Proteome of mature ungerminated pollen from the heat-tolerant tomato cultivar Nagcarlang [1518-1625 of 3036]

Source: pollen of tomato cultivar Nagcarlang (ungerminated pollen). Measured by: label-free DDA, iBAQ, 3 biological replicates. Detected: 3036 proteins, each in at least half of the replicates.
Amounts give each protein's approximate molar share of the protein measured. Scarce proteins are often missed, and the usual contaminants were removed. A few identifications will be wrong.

CPK13 (Solyc12g099790.3.1 Calcium-dependent protein kinase (AHRD V3.3 *** B2KTB3_WHEAT)) from Triticum aestivum: 35 ppm; BVC80_1835g435 (Solyc03g063030.4.1 Amino acid transporter (AHRD V3.3 *** A0A200R5Q3_9MAGN)) from Macleaya cordata: 35 ppm; CTI12_AA552250 (Solyc11g071310.1.1 Sulfite exporter TauE/SafE family protein (AHRD V3.3 *** A0A2U1KY14_ARTAN)) from Artemisia annua: 35 ppm; LOC109005641 (Solyc05g015630.3.1 nuclear transport factor 2-like (AHRD V3.3 *** A0A2I4G8G9_9ROSI)) from Juglans regia: 34 ppm; A0A2G3CST5 (Solyc09g083380.5.1 Histone H1 (AHRD V3.11 *-* tr): 34 ppm; A0A2G3ATH9 (Solyc10g006450.3.1 COBRA-like protein 10 (AHRD V3.3 *** A0A2G3ATH9_CAPCH)): 34 ppm; At3g60150 (Solyc01g088350.5.1 NADH dehydrogenase ubiquinone 1 alpha subcomplex assembly factor-like protein (DUF498/DUF598) (AHRD V3.11 *** tr) from Arabidopsis thaliana: 34 ppm; B6TRS1 (Solyc04g009350.3.1 Histidinol-phosphate aminotransferase (AHRD V3.3 *** B6TRS1_MAIZE)) from Zea mays: 34 ppm; A0A2G3D1D6 (Solyc03g123610.4.1 Alanine aminotransferase 2 (AHRD V3.3 *** A0A2G3D1D6_CAPCH)): 34 ppm; T459_09003 (Solyc03g063110.3.1 Acyl-[acyl-carrier-protein] desaturase (AHRD V3.3 *** A0A1U8G8K8_CAPAN)) from Capsicum annuum: 34 ppm; T459_26961 (Solyc05g010150.3.1 HD domain-containing protein 2 (AHRD V3.3 *** A0A2G2YCL6_CAPAN)) from Capsicum annuum: 34 ppm; T459_17161 (Solyc06g065570.3.1 N-alpha-acetyltransferase 50 (AHRD V3.3 *** A0A1U8GUI6_CAPAN)) from Capsicum annuum: 34 ppm.
COG1 (Solyc03g120700.3.1 Vps51/Vps67 family (Components of vesicular transport) protein (AHRD V3.3 *** F4KCR7_ARATH)) from Arabidopsis thaliana: 33 ppm; PFP-ALPHA (Solyc04g082880.4.1 Pyrophosphate--fructose 6-phosphate 1-phosphotransferase subunit alpha (AHRD V3.3 *** A0A1U8GHK4_CAPAN)) from Capsicum annuum: 33 ppm; BVC80_9009g5 (Solyc02g080470.3.1 Heat shock protein 70 family (AHRD V3.3 *** A0A200QM07_9MAGN)) from Macleaya cordata: 33 ppm; T459_06807 (Solyc02g089670.4.1 Protein trichome birefringence-like 19 (AHRD V3.3 *-* A0A2G3ABU1_CAPAN)) from Capsicum annuum: 33 ppm; T459_17965 (Solyc06g073150.3.1 COP9 signalosome complex subunit 5 (AHRD V3.3 *** A0A1U8H3N8_CAPAN)) from Capsicum annuum: 33 ppm; Solyc06g073840.3.1Outerenvelopeprotein.1 (Solyc06g073840.3.1 Outer envelope protein .1): 33 ppm; Solyc04g008590.3.1Pyruvatedehydrogenase. (Solyc04g008590.3.1 Pyruvate dehydrogenase .1): 33 ppm; Solyc11g042430.2.1Proteinphosphatasemeth (Solyc11g042430.2.1 Protein phosphatase methylesterase.1): 33 ppm; A0A2G3CZD1 (Solyc03g117020.4.1 Stromal cell-derived factor 2-like protein (AHRD V3.3 *** A0A2G3CZD1_CAPCH)): 33 ppm; CTI12_AA154720 (Solyc04g005430.4.1 S-adenosyl-L-methionine-dependent methyltransferases superfamily protein (AHRD V3.3 *** A0A2U1PA46_ARTAN)) from Artemisia annua: 33 ppm; BVC80_9077g103 (Solyc06g050990.3.1 Histidine phosphatase superfamily (AHRD V3.3 *** A0A200PLT5_9MAGN)) from Macleaya cordata: 33 ppm; A0A2G2ZU51 (Solyc09g090750.3.1 Haloacid dehalogenase-like hydrolase domain-containing protein (AHRD V3.3 *** A0A2G2ZU51_CAPAN),Pfam:PF13419) from Capsicum annuum: 33 ppm.
A0A2G3DIQ3 (Solyc01g010740.5.1 Pectate lyase (AHRD V3.11 *** tr): 33 ppm; Solyc10g009040.4.1defensin-likeprotein(A (Solyc10g009040.4.1 defensin-like protein (AHRD V3.3 *-* AT4G21720.3)): 33 ppm; LC_TR2476_c0_g1_i1_g.7851 (Solyc06g068010.3.1 Biotin carboxyl carrier protein of acetyl-CoA carboxylase (AHRD V3.3 *** A0A1J3F9E7_NOCCA)) from Noccaea caerulescens: 33 ppm; T459_06843 (Solyc02g086610.4.1 Isocitrate dehydrogenase) from Capsicum annuum: 33 ppm; A0A200PSC0 (Solyc04g014670.3.1 Short-chain dehydrogenase/reductase SDR (AHRD V3.3 *** A0A200PSC0_9MAGN),Pfam:PF13561) from Macleaya cordata: 33 ppm; Solyc06g082793.1.1Mitochondrialimportrec (Solyc06g082793.1.1 Mitochondrial import receptor subunit TOM40.1): 33 ppm; L195_g028808 (Solyc02g021560.4.1 RNA-binding (RRM/RBD/RNP motif) family protein (AHRD V3.3 *** A0A2K3L2Z0_TRIPR)) from Trifolium pratense: 33 ppm; B6TTI7 (Solyc08g082700.3.1 26S proteasome non-ATPase regulatory subunit 8 (AHRD V3.3 *** B6TTI7_MAIZE)) from Zea mays: 33 ppm; Solyc09g091820.5.1putativetype1membranep: 33 ppm; L195_g015313 (Solyc12g036400.1.1 Core-2 i-branching beta-n-acetylglucosaminyltransferase family protein (AHRD V3.3 *** A0A2K3MN76_TRIPR)) from Trifolium pratense: 33 ppm; Solyc01g097120.3.1ProteinWVD2-like.1 (Solyc01g097120.3.1 Protein WVD2-like.1): 33 ppm; At4g15755 (Solyc01g099370.3.1 Calcium-dependent lipid-binding (CaLB domain) family protein (AHRD V3.3 *-* F4JK83_ARATH)) from Arabidopsis thaliana: 33 ppm, seen in 2 of 3.
BVC80_8545g9 (Solyc12g038920.2.1 Protein kinase domain (AHRD V3.3 *** A0A200QQM3_9MAGN)) from Macleaya cordata: 33 ppm; Solyc07g052913.1.1krueppel-likefactor(AH (Solyc07g052913.1.1 krueppel-like factor (AHRD V3.3 *** AT5G16950.1)): 33 ppm; B6T2R9 (Solyc12g010180.2.1 Anthranilate synthase component II (AHRD V3.3 *** B6T2R9_MAIZE)) from Zea mays: 33 ppm; BVC80_917g46 (Solyc11g013170.2.1 Aminotransferase (AHRD V3.3 *** A0A200QIS8_9MAGN)) from Macleaya cordata: 32 ppm; T459_17884 (Solyc06g072320.4.1 Long chain base biosynthesis protein 2a (AHRD V3.3 *** A0A2G2ZCW1_CAPAN)) from Capsicum annuum: 32 ppm; LOC107808778 (Solyc02g071750.3.1 cyclic phosphodiesterase-like (AHRD V3.3 *** A0A1S4BIY5_TOBAC)) from Nicotiana tabacum: 32 ppm; MUF8.1 (Solyc01g095550.2.1 Protein kinase family protein (AHRD V3.3 *** Q9FGG5_ARATH)) from Arabidopsis thaliana: 32 ppm; BVC80_8425g3 (Solyc08g005070.4.1 Arf GTPase activating protein (AHRD V3.3 *** A0A200QXI9_9MAGN)) from Macleaya cordata: 32 ppm; glmS (Solyc01g087870.5.1 Glutamine--fructose-6-phosphate aminotransferase [isomerizing] (AHRD V3.11 *** tr) from Dendrobium catenatum: 32 ppm; Solyc03g098780.2.1Asparticproteaseinhibi (Solyc03g098780.2.1 Aspartic protease inhibitor.1): 32 ppm; Solyc08g066020.3.1Longchainbasebiosynthe (Solyc08g066020.3.1 Long chain base biosynthesis protein.1): 32 ppm; LNP22 (Solyc04g064810.5.1 Integral membrane metal-binding family protein (DUF2296) (AHRD V3.11 *** tr) from Arabidopsis thaliana: 32 ppm.
T459_05211 (Solyc06g007490.4.1 GDSL esterase/lipase (AHRD V3.11 *** tr) from Capsicum annuum: 32 ppm; PanWU01x14_358650 (Solyc05g053720.4.1 O-fucosyltransferase (AHRD V3.3 *** A0A2P5A877_PARAD)) from Parasponia andersonii: 32 ppm; BVC80_1495g43 (Solyc03g117080.4.1 Mitochondrial glycoprotein (AHRD V3.3 *** A0A200PPZ5_9MAGN)) from Macleaya cordata: 32 ppm; A0A2G3CZB2 (Solyc03g115750.1.1 Xyloglucan galactosyltransferase KATAMARI1-like protein (AHRD V3.3 *** A0A2G3CZB2_CAPCH)): 32 ppm; CTI12_AA138570 (Solyc01g096450.5.1 Eukaryotic aspartyl protease family protein (AHRD V3.11 *** tr) from Artemisia annua: 32 ppm; CQW23_24379 (Solyc10g083930.2.1 Peptidyl-prolyl cis-trans isomerase (AHRD V3.3 *** A0A2G2VUK9_CAPBA)) from Capsicum baccatum: 32 ppm; Solyc09g075850.3.1Vacuolemembraneprotein (Solyc09g075850.3.1 Vacuole membrane protein KM.1): 32 ppm; BVC80_1815g49 (Solyc04g054710.3.1 Aminotransferase (AHRD V3.3 *** A0A200QW13_9MAGN)) from Macleaya cordata: 32 ppm; A0A2G2ZY23 (Solyc12g005200.3.1 Electron transfer flavoprotein subunit alpha, mitochondrial (AHRD V3.3 *** A0A2G2ZY23_CAPAN)) from Capsicum annuum: 32 ppm; CQW23_05289 (Solyc02g091410.3.1 Protease Do-like 7 (AHRD V3.3 *** A0A2G2XH23_CAPBA)) from Capsicum baccatum: 32 ppm; Q4A1N1 (Solyc10g075107.1.1 Non-specific lipid-transfer protein (AHRD V3.3 *** Q4A1N1_SOLLC)) from Solanum lycopersicum: 32 ppm; A0A2G3BNM5 (Solyc12g007310.3.1 Lactoylglutathione lyase (AHRD V3.3 *** A0A2G3BNM5_CAPCH)): 32 ppm.
BVC80_1579g9 (Solyc06g034020.3.1 Peptide methionine sulfoxide reductase MsrA (AHRD V3.3 *** A0A200QPG5_9MAGN)) from Macleaya cordata: 32 ppm; LOC108998799 (Solyc12g036260.1.1 cation/H(+) antiporter 3-like (AHRD V3.3 *** A0A2I4FHA2_9ROSI)) from Juglans regia: 31 ppm, seen in 2 of 3; CHLRE_01g055550v5 (Solyc05g012440.4.1 Cytochrome c oxidase assembly protein (AHRD V3.3 *** A8JCS0_CHLRE)) from Chlamydomonas reinhardtii: 31 ppm; F4I9R1 (Solyc01g103875.1.1 Basic-leucine zipper (BZIP) transcription factor family protein (AHRD V3.3 *** F4I9R1_ARATH)) from Arabidopsis thaliana: 31 ppm; T459_18122 (Solyc06g074980.3.1 Cell division cycle protein 48-like protein (AHRD V3.3 *** A0A1U8H311_CAPAN)) from Capsicum annuum: 31 ppm; A0A2G3CCP7 (Solyc06g084440.3.1 NPL4-like protein (AHRD V3.3 *** A0A2G3CCP7_CAPCH)): 31 ppm; T459_00803 (Solyc08g077270.4.1 Phosphoacetylglucosamine mutase (AHRD V3.3 *** A0A1U8GJ76_CAPAN)) from Capsicum annuum: 31 ppm; CQW23_16097 (Solyc06g082740.3.1 Reticulon-like protein (AHRD V3.3 *** A0A2G2WP42_CAPBA)) from Capsicum baccatum: 31 ppm; CDPK (Solyc10g074570.2.1 Calcium dependent protein kinase (AHRD V3.3 *** Q43676_VIGRR)) from Vigna radiata: 31 ppm; Solyc01g067080.3.1dyneinbetachain%2Ccili (Solyc01g067080.3.1 dynein beta chain%2C ciliary protein (AHRD V3.3 *** AT3G21400.1)): 31 ppm, seen in 2 of 3; Solyc07g006150.3.1transmembraneprotein(D (Solyc07g006150.3.1 transmembrane protein (DUF788) (AHRD V3.3 *** AT2G23940.3)): 31 ppm; T459_04238 (Solyc02g036440.3.1 ALA-interacting subunit (AHRD V3.3 *** A0A1U8FRI2_CAPAN)) from Capsicum annuum: 31 ppm.
VTI12a (Solyc03g115760.3.1 Vesicle transport v-SNARE protein (AHRD V3.3 *** A0A0K0XR76_TOBAC)) from Nicotiana tabacum: 31 ppm; T459_03112 (Solyc01g081070.3.1 Protein transport protein SEC23 (AHRD V3.3 *** A0A2G3ALY9_CAPAN)) from Capsicum annuum: 31 ppm; Solyc01g094050.1.1WD-40repeatfamilyprote (Solyc01g094050.1.1 WD-40 repeat family protein / beige-like protein (AHRD V3.3 *-* AT2G45540.6)): 30 ppm; L195_g009223 (Solyc07g064510.3.1 RNA-binding protein (AHRD V3.3 *** A0A2K3PBB6_TRIPR)) from Trifolium pratense: 30 ppm; Solyc06g082830.3.1hypotheticalprotein(AH (Solyc06g082830.3.1 hypothetical protein (AHRD V3.3 *** AT3G07580.1)): 30 ppm; At1g63380 (Solyc10g080890.2.1 NAD(P)-binding Rossmann-fold superfamily protein (AHRD V3.3 *** F4I227_ARATH)) from Arabidopsis thaliana: 30 ppm; CEY00_Acc22028 (Solyc03g112270.3.1 Plant intracellular Ras-group-related LRR protein (AHRD V3.3 *** A0A2R6PS30_ACTCH)) from Actinidia chinensis: 30 ppm; TCM_038288 (Solyc06g074150.3.1 Leucine-rich repeat family protein (AHRD V3.3 *** A0A061GNA0_THECC)) from Theobroma cacao: 30 ppm; Solyc03g025810.4.1Low-temperature-induce (Solyc03g025810.4.1 Low-temperature-induced 65 kDa protein (AHRD V3.3 *-* LTI65_ARATH)): 30 ppm; Q9XH13 (Solyc12g096590.3.1 6,7-dimethyl-8-ribityllumazine synthase (AHRD V3.3 *** Q9XH13_TOBAC)) from Nicotiana tabacum: 30 ppm; CTI12_AA091320 (Solyc03g121270.3.1 IAA-amino acid hydrolase ILR1-like protein (AHRD V3.3 *** A0A2U1PZX6_ARTAN)) from Artemisia annua: 30 ppm; T459_21456 (Solyc08g065490.3.1 Serine hydroxymethyltransferase (AHRD V3.3 *** A0A1U8DRR7_CAPAN)) from Capsicum annuum: 30 ppm.
GA_TR18585_c2_g1_i1_g.59609 (Solyc08g076570.3.1 Phosphatidylinositol-glycan biosynthesis class X protein (AHRD V3.3 *** A0A1J3DGI3_NOCCA)) from Noccaea caerulescens: 30 ppm; Solyc07g008610.3.1(DB142)meloidogyne-ind (Solyc07g008610.3.1 (DB142) meloidogyne-induced giant cell protein): 30 ppm; CTI12_AA326330 (Solyc01g091640.3.1 S-adenosyl-L-methionine-dependent methyltransferases superfamily protein (AHRD V3.3 *** A0A2U1MZF9_ARTAN)) from Artemisia annua: 30 ppm; CTI12_AA068440 (Solyc09g090310.3.1 Glycolipid transfer protein domain-containing protein (AHRD V3.3 *** A0A2U1Q6U6_ARTAN)) from Artemisia annua: 30 ppm; LOC108993581 (Solyc06g031680.3.1 hepatocyte growth factor-regulated tyrosine kinase substrate isoform X4 (AHRD V3.11 *-* tr) from Juglans regia: 30 ppm; A0A2G3CHR0 (Solyc05g052920.5.1 Folylpolyglutamate synthase (AHRD V3.11 *** tr): 30 ppm; A0A2G2VY34 (Solyc09g011300.3.1 Uracil phosphoribosyltransferase (AHRD V3.3 *** A0A2G2VY34_CAPBA),Pfam:PF14681) from Capsicum baccatum: 30 ppm; CTI12_AA347890 (Solyc06g053460.3.1 Prefoldin 2 (AHRD V3.3 *** A0A2U1MS96_ARTAN)) from Artemisia annua: 30 ppm; GRX2 (Solyc03g112770.3.1 Glutaredoxin (AHRD V3.3 *** I2FJT7_SOLTU)) from Solanum lycopersicum: 30 ppm; T459_03761 (Solyc01g049690.5.1 Transcription factor Pur-alpha 1 (AHRD V3.11 *-* tr) from Capsicum annuum: 30 ppm; CQW23_26001 (Solyc05g005720.4.1 Potassium transporter (AHRD V3.3 *** A0A2G2VMI2_CAPBA)) from Capsicum baccatum: 30 ppm; A0A2G3C2M4 (Solyc07g064930.3.1 GrpE protein homolog (AHRD V3.3 *** A0A2G3C2M4_CAPCH)): 30 ppm.
A0A2G3BLB2 (Solyc09g065130.4.1 Mitochondrial Rho GTPase (AHRD V3.3 *** A0A2G3BLB2_CAPCH)): 29 ppm; CQW23_20033 (Solyc01g098550.3.1 Tryptophan synthase alpha chain (AHRD V3.3 *** A0A2G2W7K5_CAPBA)) from Capsicum baccatum: 29 ppm; Solyc03g082940.3.1Importinsubunitbeta.1 (Solyc03g082940.3.1 Importin subunit beta.1): 29 ppm; CQW23_29966 (Solyc04g078970.4.1 Protein WEAK CHLOROPLAST MOVEMENT UNDER BLUE LIGHT 1 (AHRD V3.11 *** tr) from Capsicum baccatum: 29 ppm; KFL_000130330 (Solyc01g066480.3.1 Fumarylacetoacetate hydrolase family (AHRD V3.3 *** A0A1Y1HN88_KLENI)) from Klebsormidium nitens: 29 ppm; CPK1 (Solyc10g076900.3.1 Calcium-dependent protein kinase (AHRD V3.3 *** B8QUH1_GOSHI)) from Gossypium hirsutum: 29 ppm; At5g09430 (Solyc10g047340.2.1 Alpha/beta-Hydrolases superfamily protein (AHRD V3.3 *** Q4PSG2_ARATH)) from Arabidopsis thaliana: 29 ppm; At5g14680 (Solyc12g062860.2.1 Adenine nucleotide alpha hydrolases-like superfamily protein (AHRD V3.3 *** Q9LYJ2_ARATH)) from Arabidopsis thaliana: 29 ppm; M569_14182 (Solyc10g050850.2.1 Galactose-1-phosphate uridylyltransferase (AHRD V3.3 *** S8C1H7_9LAMI)) from Genlisea aurea: 29 ppm; T459_33650 (Solyc04g015050.3.1 Trafficking protein particle complex subunit (AHRD V3.3 *** A0A2G2XYK8_CAPAN)) from Capsicum annuum: 29 ppm, seen in 2 of 3; CTI12_AA320100 (Solyc08g021940.4.1 Calcium-dependent lipid-binding (CaLB domain) family protein (AHRD V3.11 *-* tr) from Artemisia annua: 29 ppm; Solyc10g006110.3.1EHdomain-containingpro (Solyc10g006110.3.1 EH domain-containing protein.1): 29 ppm.